## Mus musculus Sedoheptulokinase (Shpk)

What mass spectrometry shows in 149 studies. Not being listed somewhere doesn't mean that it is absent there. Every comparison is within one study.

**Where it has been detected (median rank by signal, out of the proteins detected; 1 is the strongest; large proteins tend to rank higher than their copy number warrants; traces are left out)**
  liver — no. 990 of 4800 (90 studies, middle half 830 to 1300)
  hepatocytes — no. 1400 of 6600 (3 studies, 940 to 3500)
  gonadal adipose tissue — no. 1800 of 6400 (1 study)
  subcutaneous adipose tissue — no. 1900 of 6200 (2 studies, 1900 to 2000)
  large intestine — no. 2200 of 7300 (1 study)
  kidney — no. 2000 of 5800 (18 studies, middle half 1800 to 2800)
  cortex — no. 2300 of 6700 (1 study)
  nucleus pulposus — no. 1900 of 4300 (1 study)
  pancreatic islets — no. 2500 of 7200 (4 studies, 2100 to 2600)
  distal colon — no. 2300 of 6000 (1 study)
  visceral adipose tissue — no. 2400 of 6300 (2 studies, 2100 to 2600)
  primary hepatocytes — no. 2200 of 4900 (2 studies, 2100 to 2400)
  ileum — no. 2500 of 6100 (1 study)
  proximal colon — no. 2500 of 5900 (1 study)
  subcutaneous white adipose tissue — no. 2600 of 6100 (3 studies, 2100 to 3300)
  adipose tissue — no. 2700 of 6500 (1 study)
  jejunum — no. 2900 of 7600 (2 studies, 2900 to 3000)
  kidney tubules — no. 2800 of 6100 (2 studies, 2100 to 3500)
  brown adipose tissue — no. 2600 of 5300 (6 studies, 1700 to 2800)
  intestine — no. 3200 of 7600 (3 studies, 1800 to 4000)
  retina — no. 3000 of 6100 (1 study)
  small intestine — no. 3000 of 6000 (2 studies, 2100 to 3900)
  epididymal white adipose tissue — no. 3100 of 6200 (3 studies, 2200 to 3300)
  colon — no. 3200 of 6800 (2 studies, 2100 to 4300)
  Hepa 1-6 cells — no. 3700 of 7800 (1 study)
  thoracic aorta — no. 3800 of 7900 (1 study)
  glomeruli — no. 4300 of 9700 (1 study)
  stomach — no. 3800 of 7400 (2 studies, 3400 to 4300)
  testis — no. 3300 of 5200 (1 study)
  pancreas — no. 4000 of 7400 (2 studies, 4000 to 4100)
  spleen — no. 4200 of 8100 (3 studies, 4200 to 4600)
  CD8+ T cells — no. 3900 of 6800 (2 studies, 3800 to 3900)
  sciatic nerve — no. 4500 of 7000 (3 studies, 4100 to 4800)
  podocytes — no. 4800 of 7400 (1 study)
  colon epithelial cells — no. 4700 of 6800 (1 study)
  MIN6 cells — no. 5300 of 8300 (1 study)
  gonadal white adipocytes — no. 5100 of 7600 (1 study)
  brain — no. 5100 of 7500 (3 studies, 4900 to 6600)
  embryonic fibroblasts — no. 5800 of 8800 (1 study)
  hepatoma cells — no. 5700 of 8600 (1 study)

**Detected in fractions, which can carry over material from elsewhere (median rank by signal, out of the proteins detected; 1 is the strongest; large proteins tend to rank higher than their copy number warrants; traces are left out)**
  liver, extracellular vesicles — no. 280 of 1400 (1 study)
  liver, cytoplasm — no. 800 of 6600 (1 study)

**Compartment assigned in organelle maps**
  cytoplasm — liver

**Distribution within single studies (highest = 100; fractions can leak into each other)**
  liver 100, kidney 35, brain 22
  liver 100, kidney 37, brain 19
  liver 100, kidney 51, gonadal adipose tissue 46, subcutaneous white adipose tissue 35, down to lung 9

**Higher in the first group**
  Emc3 knockout vs floxed control, in brown adipose tissue of mice: 1.5-fold (n=3)
  differentiated enterocyte-like state (Wnt inhibition with IWP-2) vs crypt-like state (Wnt stimulation with CHIR99021), in mini-gut organoids grown from mouse Lgr5+ intestinal stem cells in Matrigel: 30-fold (n=3)
  differentiated (Wnt inhibition, IWP-2) vs crypt-like (Wnt stimulation, CHIR99021), in mini-gut organoids grown in Matrigel from mouse Lgr5+ intestinal stem cells: 28-fold (n=3)
  4 weeks vs 1 week of age, in kidney of C57BL/6J mice: 2.9-fold (n=10)
  NPLC0393 vs no NPLC0393, both with CCl4, in liver of male C57BL/6 mice: 1.4-fold (n=3)
  4 weeks vs 1 week of age, in liver of C57BL/6J mice: 2.8-fold (n=10)
  beta-cell Vps41 knockout vs floxed control, in pancreatic islets of female mice: 1.9-fold (n=3)

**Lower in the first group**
  LPS and IL-4 (24 h) vs naive, in CD19+ B cells sorted from lymph nodes of adult C57BL/6 mice: 3-fold (n=3)
  anti-CD40 + IL-4 (40 h) vs naive, in B cells purified from lymph nodes of adult C57BL/6 mice: 3.8-fold (n=3)
  anti-IgM (40 h) vs naive, in B cells purified from lymph nodes of adult C57BL/6 mice: quantified only in naive (n=3)
  anti-IgM + anti-CD40 (40 h) vs naive, in B cells purified from lymph nodes of adult C57BL/6 mice: quantified only in naive (n=3)
  anti-IgM + anti-CD40 + IL-4 (40 h) vs naive, in B cells purified from lymph nodes of adult C57BL/6 mice: 18-fold (n=3)
  anti-IgM + IL-4 (40 h) vs naive, in B cells purified from lymph nodes of adult C57BL/6 mice: 5.7-fold (n=3)
  4 weeks vs 1 week of age, in brain of C57BL/6J mice: 4.7-fold (n=9)
  high-fat diet vs normal chow diet, in interscapular brown adipose tissue of mice: 1.6-fold (n=4)
  CD3/CD28 activation for 48 h vs non-stimulated, empty vector, in primary CD4+ T cells from mice transduced with an empty vector: 1.7-fold (n=4)
  CD3/CD28 stimulation for 48 h vs not stimulated, Foxk1 knockout, in CD8+ T cells from wild-type mice: 4.5-fold (n=4)
  wild-type C. rodentium-attached cells (6 dpi) vs uninfected, in EpCAM+ colonic epithelial cells sorted from distal colon of C57BL/6 mice: 4-fold (n=3)
  CRM12 C. rodentium-attached cells (6 dpi) vs uninfected, in EpCAM+ colonic epithelial cells sorted from distal colon of C57BL/6 mice: 2.8-fold (n=3)
  medium from Atg7 knockout adipocytes vs medium from wild type adipocytes, both on high-fat diet, in medium conditioned for 24 h by gonadal white adipose tissue adipocytes from high-fat-diet-fed mice: 2-fold (n=4)
  wild-type Citrobacter rodentium infection vs uninfected, in intestinal epithelial cells isolated from the colon of mice: 2.4-fold (n=2)
  liver-specific Uox knockout vs control, in kidney of mice with hepatocyte-specific Uox deletion and control mice: 1.5-fold (n=6)
  SEKI melanoma xenograft cachexia vs tumour-free controls, females, in liver of BALB/c nude mice: 1.4-fold (n=2)
  CCl4 vs olive oil control, in liver of male C57BL/6 mice: 1.3-fold (n=3)
  NRF1 knockout vs control, in liver of adult C57BL/6 mice: 1.6-fold (n=12)
  hepatocyte Tsc1 knockout with RagA GTP vs wild type, in livers of adult female mice after 24 h fasting: 1.7-fold (n=4)
  liver-specific Lonp1 knockout vs wild type, in liver of mice: 2.3-fold (n=3)
  hepatocyte-specific Atg7 knockout vs control, in cytoplasmic fraction of livers from 3-month-old C57BL/6 mice: 1.5-fold
  Pkp2 conditional knockout vs control, in right ventricle of mice: 1.3-fold (n=5)
  early pachytene vs zygotene spermatocytes, in sorted male germ cells from mouse testis: 1.7-fold (n=3)

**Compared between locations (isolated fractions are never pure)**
  kidney vs brain, in Mus musculus: 1.9-fold higher (n=2)
  kidney vs liver, ZT4, in Mus musculus nuclear extract: 1.7-fold lower (n=3)
  kidney vs liver, ZT10, in Mus musculus nuclear extract: 3.4-fold lower (n=3)
  liver vs brain, in Mus musculus: 4.6-fold higher (n=2)
  liver vs brain, in Mus musculus: 5.2-fold higher (n=2)
  lung vs liver, ZT7, in Mus musculus nuclear extract: 3.5-fold lower (n=3)